# Protein content of the heart in C57BL/6 mice fed chow for nine weeks (rows 1–291 of 4671)

Whole hearts were taken from C57BL/6 mice maintained on a standard chow diet for nine weeks. These animals are healthy controls for a longer course of a heart failure with preserved ejection fraction model, in which mice receive a high-fat diet plus L-NAME, a nitric oxide synthase inhibitor that causes hypertension, and in some groups the NAD+ precursor nicotinamide riboside.

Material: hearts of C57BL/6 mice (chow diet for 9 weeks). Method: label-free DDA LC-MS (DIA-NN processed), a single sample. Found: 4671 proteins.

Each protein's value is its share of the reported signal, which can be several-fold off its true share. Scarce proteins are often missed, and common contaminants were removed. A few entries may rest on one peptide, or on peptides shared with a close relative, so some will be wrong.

Gene name	Accession	Protein	Amount (%)
Myl2	P51667	Myosin regulatory light chain 2, ventricular/cardiac muscle isoform	5.8
Atp5f1b	P56480	ATP synthase F(1) complex catalytic subunit beta, mitochondrial	4.9
Mb	P04247	Myoglobin	4.6
Myh7/Myh6	Q91Z83	Myosin-7	3.4
Myl3	P09542	Myosin light chain 3	3.4
Atp5f1a	Q03265	ATP synthase F(1) complex subunit alpha, mitochondrial	2.5
Tnnt2	P50752	Troponin T, cardiac muscle	2.3
Tpm1	P58771	Tropomyosin alpha-1 chain	2.1
Fabp3	P11404	Fatty acid-binding protein, heart	1.9
Aco2	Q99KI0	Aconitate hydratase, mitochondrial	1.5
Cox5a	P12787	Cytochrome c oxidase subunit 5A, mitochondrial	1.5
Acta2/Actc1/Actg2/…	P62737	Actin, aortic smooth muscle	1.4
Ckm	P07310	Creatine kinase M-type	1.3
Acaa2	Q8BWT1	3-ketoacyl-CoA thiolase, mitochondrial	1.1
Myh6	Q02566	Myosin-6	1.1
Idh2	P54071	Isocitrate dehydrogenase [NADP], mitochondrial	1.1
Ckmt2	Q6P8J7	Creatine kinase S-type, mitochondrial	1
Atp5pd	Q9DCX2	ATP synthase peripheral stalk subunit d, mitochondrial	0.99
Mdh2	P08249	Malate dehydrogenase, mitochondrial	0.87
Apoa1	Q00623	Apolipoprotein A-I	0.72
Tnnc1	P19123	Troponin C, slow skeletal and cardiac muscles	0.71
Got2	P05202	Aspartate aminotransferase, mitochondrial	0.69
Tnni3	P48787	Troponin I, cardiac muscle	0.67
Eno3	P21550	Beta-enolase	0.65
Actg1/Acta2/Actc1/…	P63260	Actin, cytoplasmic 2	0.64
Tpm3/Tpm2/Tpm1	P21107	Tropomyosin alpha-3 chain	0.61
Gapdh	P16858	Glyceraldehyde-3-phosphate dehydrogenase	0.52
Des	P31001	Desmin	0.51
Ak1	Q9R0Y5	Adenylate kinase isoenzyme 1	0.51
Hadha	Q8BMS1	Trifunctional enzyme subunit alpha, mitochondrial	0.48
Etfa	Q99LC5	Electron transfer flavoprotein subunit alpha, mitochondrial	0.48
Acadl	P51174	Long-chain specific acyl-CoA dehydrogenase, mitochondrial	0.48
Mdh1	P14152	Malate dehydrogenase, cytoplasmic	0.47
Hadhb	Q99JY0	Trifunctional enzyme subunit beta, mitochondrial	0.45
Cs	Q9CZU6	Citrate synthase, mitochondrial	0.44
Atp2a2	O55143	Sarcoplasmic/endoplasmic reticulum calcium ATPase 2	0.4
Hspa9	P38647	Stress-70 protein, mitochondrial	0.39
Cox5b	P19536	Cytochrome c oxidase subunit 5B, mitochondrial	0.38
Aldoa	P05064	Fructose-bisphosphate aldolase A	0.36
Idh3a	Q9D6R2	Isocitrate dehydrogenase [NAD] subunit alpha, mitochondrial	0.36
Cycs	P62897	Cytochrome c, somatic	0.35
Tf	Q921I1	Serotransferrin	0.34
Fh	P97807	Fumarate hydratase, mitochondrial	0.34
Cox6b1	P56391	Cytochrome c oxidase subunit 6B1	0.34
Slc25a4	P48962	ADP/ATP translocase 1	0.34
Mybpc3	O70468	Myosin-binding protein C, cardiac-type	0.33
Etfb	Q9DCW4	Electron transfer flavoprotein subunit beta	0.31
Pkm	P52480	Pyruvate kinase PKM	0.31
Atp5pf	P97450	ATP synthase peripheral stalk subunit F6, mitochondrial	0.3
Uqcrfs1	Q9CR68	Cytochrome b-c1 complex subunit Rieske, mitochondrial	0.29
Hadh	Q61425	Hydroxyacyl-coenzyme A dehydrogenase, mitochondrial	0.28
Cox4i1	P19783	Cytochrome c oxidase subunit 4 isoform 1, mitochondrial	0.28
Got1	P05201	Aspartate aminotransferase, cytoplasmic	0.28
Myl4	P09541	Myosin light chain 4	0.26
Myl7	Q9QVP4	Myosin regulatory light chain 2, atrial isoform	0.26
Acadm	P45952	Medium-chain specific acyl-CoA dehydrogenase, mitochondrial	0.26
Myh3/Myh4/Myh7/…	P13541	Myosin-3	0.26
Myl1/Myl3	P05977	Myosin light chain 1/3, skeletal muscle isoform	0.26
Uqcrb	Q9D855	Cytochrome b-c1 complex subunit 7	0.25
Actn2	Q9JI91	Alpha-actinin-2	0.25
Hspe1	Q64433	10 kDa heat shock protein, mitochondrial	0.24
Sdhb	Q9CQA3	Succinate dehydrogenase [ubiquinone] iron-sulfur subunit, mitochondrial	0.24
Ldhb	P16125	L-lactate dehydrogenase B chain	0.24
Uqcrh	P99028	Cytochrome b-c1 complex subunit 6, mitochondrial	0.23
Ogdh	Q60597	2-oxoglutarate dehydrogenase complex component E1	0.22
Acadvl	P50544	Very long-chain specific acyl-CoA dehydrogenase, mitochondrial	0.22
Mtco2	P00405	Cytochrome c oxidase subunit 2	0.21
Srl	Q7TQ48	Sarcalumenin	0.21
Hspd1	P63038	60 kDa heat shock protein, mitochondrial	0.21
Cryab	P23927	Alpha-crystallin B chain	0.21
Uqcrc1	Q9CZ13	Cytochrome b-c1 complex subunit 1, mitochondrial	0.2
Ttn	A2ASS6	Titin	0.19
Cyc1	Q9D0M3	Cytochrome c1, heme protein, mitochondrial	0.19
Pgk1	P09411	Phosphoglycerate kinase 1	0.19
Sucla2	Q9Z2I9	Succinate--CoA ligase [ADP-forming] subunit beta, mitochondrial	0.19
Tpi1	P17751	Triosephosphate isomerase	0.19
Atp5po	Q9DB20	ATP synthase peripheral stalk subunit OSCP, mitochondrial	0.18
Sod1	P08228	Superoxide dismutase [Cu-Zn]	0.18
Vim	P20152	Vimentin	0.18
Tnnt1/Tnnt2	O88346	Troponin T, slow skeletal muscle	0.18
Ldb3	Q9JKS4	LIM domain-binding protein 3	0.18
Sdha	Q8K2B3	Succinate dehydrogenase [ubiquinone] flavoprotein subunit, mitochondrial	0.18
Dlat	Q8BMF4	Dihydrolipoyllysine-residue acetyltransferase component of pyruvate dehydrogenase complex, mitochondrial	0.18
Pzp	Q61838	Pregnancy zone protein	0.17
Pgam2	O70250	Phosphoglycerate mutase 2	0.17
Hspa8	P63017	Heat shock cognate 71 kDa protein	0.16
Atp5f1d	Q9D3D9	ATP synthase F(1) complex subunit delta, mitochondrial	0.16
Gatd3	Q9D172	Glutamine amidotransferase-like class 1 domain-containing protein 3, mitochondrial	0.16
Dld	O08749	Dihydrolipoyl dehydrogenase, mitochondrial	0.16
Acat1	Q8QZT1	Acetyl-CoA acetyltransferase, mitochondrial	0.16
Sptan1	P16546	Spectrin alpha chain, non-erythrocytic 1	0.15
Pdha1	P35486	Pyruvate dehydrogenase E1 component subunit alpha, somatic form, mitochondrial	0.15
Ndufs1	Q91VD9	NADH-ubiquinone oxidoreductase 75 kDa subunit, mitochondrial	0.15
Myoz2	Q9JJW5	Myozenin-2	0.15
Ech1	O35459	Delta(3,5)-Delta(2,4)-dienoyl-CoA isomerase, mitochondrial	0.15
Pebp1	P70296	Phosphatidylethanolamine-binding protein 1	0.15
Ndufa4	Q62425	Cytochrome c oxidase subunit NDUFA4	0.14
Sod2	P09671	Superoxide dismutase [Mn], mitochondrial	0.14
Fabp4	P04117	Fatty acid-binding protein, adipocyte	0.14
Eci1	P42125	Enoyl-CoA delta isomerase 1, mitochondrial	0.14
Atp5me	Q06185	ATP synthase F(0) complex subunit e, mitochondrial	0.13
Ndufs4	Q9CXZ1	NADH dehydrogenase [ubiquinone] iron-sulfur protein 4, mitochondrial	0.13
Atp2a1/Atp2a2	Q8R429	Sarcoplasmic/endoplasmic reticulum calcium ATPase 1	0.13
Actbl2/Actg1/Acta2/…	Q8BFZ3	Beta-actin-like protein 2	0.13
Ndufs8	Q8K3J1	NADH dehydrogenase [ubiquinone] iron-sulfur protein 8, mitochondrial	0.13
Uqcrc2	Q9DB77	Cytochrome b-c1 complex subunit 2, mitochondrial	0.12
Prdx5	P99029	Peroxiredoxin-5, mitochondrial	0.12
Etfdh	Q921G7	Electron transfer flavoprotein-ubiquinone oxidoreductase, mitochondrial	0.12
Acsl1	P41216	Long-chain-fatty-acid--CoA ligase 1	0.12
Decr1	Q9CQ62	2,4-dienoyl-CoA reductase [(3E)-enoyl-CoA-producing], mitochondrial	0.12
Oxct1	Q9D0K2	Succinyl-CoA:3-ketoacid coenzyme A transferase 1, mitochondrial	0.12
Ldha	P06151	L-lactate dehydrogenase A chain	0.12
Hspa5	P20029	Endoplasmic reticulum chaperone BiP	0.12
Dlst	Q9D2G2	Dihydrolipoyllysine-residue succinyltransferase component of 2-oxoglutarate dehydrogenase complex, mitochondrial	0.11
Atp5f1c	Q91VR2	ATP synthase F(1) complex subunit gamma, mitochondrial	0.11
Ndufv2	Q9D6J6	NADH dehydrogenase [ubiquinone] flavoprotein 2, mitochondrial	0.11
Prdx6	O08709	Peroxiredoxin-6	0.11
Atp5pb	Q9CQQ7	ATP synthase peripheral stalk subunit b, mitochondrial	0.11
Slc25a3	Q8VEM8	Solute carrier family 25 member 3	0.11
Csrp3	P50462	Cysteine and glycine-rich protein 3	0.1
Eef1a2/Eef1a1	P62631	Elongation factor 1-alpha 2	0.097
Fth1	P09528	Ferritin heavy chain	0.094
Crip2	Q9DCT8	Cysteine-rich protein 2	0.094
Aldh6a1	Q9EQ20	Methylmalonate-semialdehyde/malonate-semialdehyde dehydrogenase [acylating], mitochondrial	0.092
Ndrg2	Q9QYG0	Protein NDRG2	0.092
Tufm	Q8BFR5	Elongation factor Tu, mitochondrial	0.091
Cox6c	Q9CPQ1	Cytochrome c oxidase subunit 6C	0.091
Ca2	P00920	Carbonic anhydrase 2	0.09
Casq2	O09161	Calsequestrin-2	0.089
Chchd3	Q9CRB9	MICOS complex subunit Mic19	0.088
Hsp90ab1	P11499	Heat shock protein HSP 90-beta	0.087
Gpi	P06745	Glucose-6-phosphate isomerase	0.086
Vcl	Q64727	Vinculin	0.086
Echs1	Q8BH95	Enoyl-CoA hydratase, mitochondrial	0.084
Ndufab1	Q9CR21	Acyl carrier protein, mitochondrial	0.082
Ndufb10	Q9DCS9	NADH dehydrogenase [ubiquinone] 1 beta subcomplex subunit 10	0.082
Pdhb	Q9D051	Pyruvate dehydrogenase E1 component subunit beta, mitochondrial	0.079
Pygm	Q9WUB3	Glycogen phosphorylase, muscle form	0.077
Serpina1b/Serpina1a/Serpina1e/…	P22599	Alpha-1-antitrypsin 1-2	0.076
Suclg1	Q9WUM5	Succinate--CoA ligase [ADP/GDP-forming] subunit alpha, mitochondrial	0.075
Acads	Q07417	Short-chain specific acyl-CoA dehydrogenase, mitochondrial	0.071
Tpm2/Tpm1	P58774	Tropomyosin beta chain	0.071
Prdx3	P20108	Thioredoxin-dependent peroxide reductase, mitochondrial	0.07
Pdlim5	Q8CI51	PDZ and LIM domain protein 5	0.07
Ndufb8	Q9D6J5	NADH dehydrogenase [ubiquinone] 1 beta subcomplex subunit 8, mitochondrial	0.069
Vdac1	Q60932	Non-selective voltage-gated ion channel VDAC1	0.069
Nipsnap2	O55126	Protein NipSnap homolog 2	0.068
H2bc14/H2bu2/H2bc3/…	P10854	Histone H2B type 1-M	0.067
Coq9	Q8K1Z0	Ubiquinone biosynthesis protein COQ9, mitochondrial	0.066
Ivd	Q9JHI5	Isovaleryl-CoA dehydrogenase, mitochondrial	0.065
Park7	Q99LX0	Parkinson disease protein 7 homolog	0.063
Apoa4	P06728	Apolipoprotein A-IV	0.062
Cpt1b	Q924X2	Carnitine O-palmitoyltransferase 1, muscle isoform	0.061
Ndufs3	Q9DCT2	NADH dehydrogenase [ubiquinone] iron-sulfur protein 3, mitochondrial	0.061
Myh4/Myh7/Myh1/…	Q5SX39	Myosin-4	0.06
Spta1	P08032	Spectrin alpha chain, erythrocytic 1	0.06
Ppia	P17742	Peptidyl-prolyl cis-trans isomerase A	0.059
Gstm1	P10649	Glutathione S-transferase Mu 1	0.059
Lgals1	P16045	Galectin-1	0.059
Flna	Q8BTM8	Filamin-A	0.059
Eno1	P17182	Alpha-enolase	0.058
Pdia3	P27773	Protein disulfide-isomerase A3	0.058
Ndufv3	Q8BK30	NADH dehydrogenase [ubiquinone] flavoprotein 3, mitochondrial	0.058
Trim72	Q1XH17	Tripartite motif-containing protein 72	0.058
Hbb-b2	P02089	Hemoglobin subunit beta-2	0.058
Atp1a1	Q8VDN2	Sodium/potassium-transporting ATPase subunit alpha-1	0.057
Selenbp2/Selenbp1	Q63836	Selenium-binding protein 2	0.057
Ndufs2	Q91WD5	NADH dehydrogenase [ubiquinone] iron-sulfur protein 2, mitochondrial	0.056
Hspb6	Q5EBG6	Heat shock protein beta-6	0.056
Myom1	Q62234	Myomesin-1	0.055
Cd36	Q08857	Platelet glycoprotein 4	0.055
Slc25a11	Q9CR62	Mitochondrial 2-oxoglutarate/malate carrier protein	0.054
H2ac21/H2ax	Q64522	Histone H2A type 2-B	0.054
Hint1	P70349	Adenosine 5'-monophosphoramidase HINT1	0.054
Ttr	P07309	Transthyretin	0.054
Ndufa7	Q9Z1P6	NADH dehydrogenase [ubiquinone] 1 alpha subcomplex subunit 7	0.053
Eno2/Eno1/Eno3	P17183	Gamma-enolase	0.053
Txn	P10639	Thioredoxin	0.053
Dync1h1	Q9JHU4	Cytoplasmic dynein 1 heavy chain 1	0.052
Atp5if1	O35143	ATPase inhibitor, mitochondrial	0.052
Psap	Q61207	Prosaposin	0.051
Vdac3	Q60931	Non-selective voltage-gated ion channel VDAC3	0.048
Fhl2	O70433	Four and a half LIM domains protein 2	0.048
Akr1b1	P45376	Aldo-keto reductase family 1 member B1	0.047
Cpt2	P52825	Carnitine O-palmitoyltransferase 2, mitochondrial	0.047
Cavin1	O54724	Caveolae-associated protein 1	0.046
Lum	P51885	Lumican	0.045
Cdh13	Q9WTR5	Cadherin-13	0.045
Bag3	Q9JLV1	BAG family molecular chaperone regulator 3	0.044
Nebl	Q0II04	Nebulette	0.044
Pgm1	Q9D0F9	Phosphoglucomutase-1	0.043
Hspb1	P14602	Heat shock protein beta-1	0.043
Ndufs6	P52503	NADH dehydrogenase [ubiquinone] iron-sulfur protein 6, mitochondrial	0.042
Ndufv1	Q91YT0	NADH dehydrogenase [ubiquinone] flavoprotein 1, mitochondrial	0.042
Col1a1	P11087	Collagen alpha-1(I) chain	0.041
Ckmt1/Ckmt2	P30275	Creatine kinase U-type, mitochondrial	0.041
Ndufb7	Q9CR61	NADH dehydrogenase [ubiquinone] 1 beta subcomplex subunit 7	0.041
Uqcrq	Q9CQ69	Cytochrome b-c1 complex subunit 8	0.041
Crat	P47934	Carnitine O-acetyltransferase	0.04
Acot13	Q9CQR4	Acyl-coenzyme A thioesterase 13	0.039
Gsto1	O09131	Glutathione S-transferase omega-1	0.039
Pgam1/Pgam2	Q9DBJ1	Phosphoglycerate mutase 1	0.039
Cavin2	Q63918	Caveolae-associated protein 2	0.039
Serpina3k	P07759	Serine protease inhibitor A3K	0.039
Atp1b1	P14094	Sodium/potassium-transporting ATPase subunit beta-1	0.039
Hpx	Q91X72	Hemopexin	0.038
Eef2	P58252	Elongation factor 2	0.038
Cox7c	P17665	Cytochrome c oxidase subunit 7C, mitochondrial	0.037
Naca	P70670	Nascent polypeptide-associated complex subunit alpha, muscle-specific form	0.037
Acss1	Q99NB1	Acetyl-coenzyme A synthetase 2-like, mitochondrial	0.037
Aldh2	P47738	Aldehyde dehydrogenase, mitochondrial	0.037
Myl6	Q60605	Myosin light polypeptide 6	0.036
Prdx1	P35700	Peroxiredoxin-1	0.035
Cdh2	P15116	Cadherin-2	0.035
Bsg	P18572	Basigin	0.035
Nme2	Q01768	Nucleoside diphosphate kinase B	0.034
Pdhx	Q8BKZ9	Pyruvate dehydrogenase protein X component, mitochondrial	0.034
Macrod1	Q922B1	ADP-ribose glycohydrolase MACROD1	0.034
Nppa	P05125	Natriuretic peptides A	0.033
Ddt	O35215	D-dopachrome decarboxylase	0.033
Col1a2	Q01149	Collagen alpha-2(I) chain	0.033
Mug1	P28665	Murinoglobulin-1	0.033
Nme1/Nme2	P15532	Nucleoside diphosphate kinase A	0.032
Ndufa13	Q9ERS2	NADH dehydrogenase [ubiquinone] 1 alpha subcomplex subunit 13	0.032
Hsp90aa1/Hsp90ab1	P07901	Heat shock protein HSP 90-alpha	0.032
Ndufa9	Q9DC69	NADH dehydrogenase [ubiquinone] 1 alpha subcomplex subunit 9, mitochondrial	0.032
Anxa6	P14824	Annexin A6	0.031
Pln	P61014	Phospholamban	0.031
Fasn	P19096	Fatty acid synthase	0.03
Prdx2	Q61171	Peroxiredoxin-2	0.03
Ndufa10	Q99LC3	NADH dehydrogenase [ubiquinone] 1 alpha subcomplex subunit 10, mitochondrial	0.03
Hibch	Q8QZS1	3-hydroxyisobutyryl-CoA hydrolase, mitochondrial	0.029
Glo1	Q9CPU0	Lactoylglutathione lyase	0.029
Rplp2	P99027	Large ribosomal subunit protein P2	0.029
Immt	Q8CAQ8	MICOS complex subunit Mic60	0.029
Lmna	P48678	Prelamin-A/C	0.029
Idh3g	P70404	Isocitrate dehydrogenase [NAD] subunit gamma 1, mitochondrial	0.028
Mif	P34884	Macrophage migration inhibitory factor	0.028
Serpina1a/Serpina1c	P07758	Alpha-1-antitrypsin 1-1	0.027
Pfkm	P47857	ATP-dependent 6-phosphofructokinase, muscle type	0.027
H2aj/H2ac7/H2ac6/…	Q8R1M2	Histone H2A.J	0.027
Hnrnpa2b1	O88569	Heterogeneous nuclear ribonucleoproteins A2/B1	0.027
Pygb	Q8CI94	Glycogen phosphorylase, brain form	0.027
Fga	E9PV24	Fibrinogen alpha chain	0.027
Acta1	P68134	Actin, alpha skeletal muscle	0.026
Fabp5	Q05816	Fatty acid-binding protein 5	0.026
Calm2/Calm1/Calm3	P0DP27	Calmodulin-2	0.026
Ak3	Q9WTP7	GTP:AMP phosphotransferase AK3, mitochondrial	0.026
Anxa5	P48036	Annexin A5	0.025
Vdac2	Q60930	Non-selective voltage-gated ion channel VDAC2	0.025
Ndufa8	Q9DCJ5	NADH dehydrogenase [ubiquinone] 1 alpha subcomplex subunit 8	0.024
Apoa2	P09813	Apolipoprotein A-II	0.024
Sptbn1	Q62261	Spectrin beta chain, non-erythrocytic 1	0.024
Nampt	Q99KQ4	Nicotinamide phosphoribosyltransferase	0.024
P4hb	P09103	Protein disulfide-isomerase	0.024
Ndufs5	Q99LY9	NADH dehydrogenase [ubiquinone] iron-sulfur protein 5	0.024
Ndufc2	Q9CQ54	NADH dehydrogenase [ubiquinone] 1 subunit C2	0.024
Canx	P35564	Calnexin	0.023
Ywhae	P62259	14-3-3 protein epsilon	0.023
Stip1	Q60864	Stress-induced-phosphoprotein 1	0.023
H2ax	P27661	Histone H2AX	0.023
Dbi	P31786	Acyl-CoA-binding protein	0.022
Atox1	O08997	Copper transport protein ATOX1	0.022
Aldh4a1	Q8CHT0	Delta-1-pyrroline-5-carboxylate dehydrogenase, mitochondrial	0.022
C1qbp	O35658	Complement component 1 Q subcomponent-binding protein, mitochondrial	0.022
Slc4a1	P04919	Band 3 anion transport protein	0.022
Lamc1	P02468	Laminin subunit gamma-1	0.022
Acot2	Q9QYR9	Acyl-coenzyme A thioesterase 2, mitochondrial	0.022
Pcca	Q91ZA3	Propionyl-CoA carboxylase alpha chain, mitochondrial	0.021
Serpina3m/Serpina3k	Q03734	Serine protease inhibitor A3M	0.021
Kng1	O08677	Kininogen-1	0.021
Vcp	Q01853	Transitional endoplasmic reticulum ATPase	0.021
Acot1/Acot2	O55137	Acyl-coenzyme A thioesterase 1	0.021
Ubc/Rps27a/Ubb/…	P0CG50	Polyubiquitin-C	0.021
Hsd17b10	O08756	3-hydroxyacyl-CoA dehydrogenase type-2	0.021
Dmd	P11531	Dystrophin	0.02
Gc	P21614	Vitamin D-binding protein	0.02
Phb1	P67778	Prohibitin 1	0.02
S100a1	P56565	Protein S100-A1	0.02
Ahsg	P29699	Alpha-2-HS-glycoprotein	0.02
Dag1	Q62165	Dystroglycan 1	0.02
Mtatp8	P03930	ATP synthase F(0) complex subunit 8	0.02
Kgd4	Q9CQX8	Alpha-ketoglutarate dehydrogenase component 4	0.019
Trap1	Q9CQN1	Heat shock protein 75 kDa, mitochondrial	0.019
Eif5a2/Eif5a	Q8BGY2	Eukaryotic translation initiation factor 5A-2	0.019
Ctsd	P18242	Cathepsin D	0.019
Ndufb5	Q9CQH3	NADH dehydrogenase [ubiquinone] 1 beta subcomplex subunit 5, mitochondrial	0.019
Ndufa2	Q9CQ75	NADH dehydrogenase [ubiquinone] 1 alpha subcomplex subunit 2	0.019
Calr	P14211	Calreticulin	0.019
Dhrs4	Q99LB2	Dehydrogenase/reductase SDR family member 4	0.019
Tln1	P26039	Talin-1	0.019

The most abundant proteins are those of cardiac contraction (ventricular myosin light chains, troponins, tropomyosin, myosin heavy chains) and of oxidative energy production, including ATP synthase, cytochrome c oxidase subunits, citric acid cycle enzymes and the creatine kinase shuttle. Albumin ranks first and hemoglobin, apolipoprotein A-I and transferrin are also high, reflecting blood retained in the heart.